Title: TCDM_10151 Mitochondrial RNA binding protein in Trypanosoma cruzi

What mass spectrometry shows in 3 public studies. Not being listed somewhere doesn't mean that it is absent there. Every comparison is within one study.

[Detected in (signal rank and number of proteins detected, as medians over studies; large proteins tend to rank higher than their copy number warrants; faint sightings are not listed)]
- cultured cells [no. 710 of 3200 (3 studies, 600 to 820)]
- cultured cells (Trypanosoma cruzi with Rattus norvegicus) [no. 1100 of 3100 (1 study)]

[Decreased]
- metacyclic trypomastigotes vs epimastigotes, in Trypanosoma cruzi Sylvio X10 metacyclic trypomastigotes purified from culture vs Trypanosoma cruzi Sylvio X10 epimastigotes from axenic culture: 1.7-fold (n=4)
- amastigotes vs epimastigotes, in Trypanosoma cruzi Sylvio X10 amastigotes purified from infected H9-C2 cardiomyocyte cultures vs Trypanosoma cruzi Sylvio X10 epimastigotes from axenic culture: 1.5-fold (n=4)
- cell-derived trypomastigotes vs epimastigotes, in Trypanosoma cruzi Sylvio X10 cell culture-derived trypomastigotes from infected H9-C2 cardiomyocyte cultures vs Trypanosoma cruzi Sylvio X10 epimastigotes from axenic culture: 1.5-fold (n=4)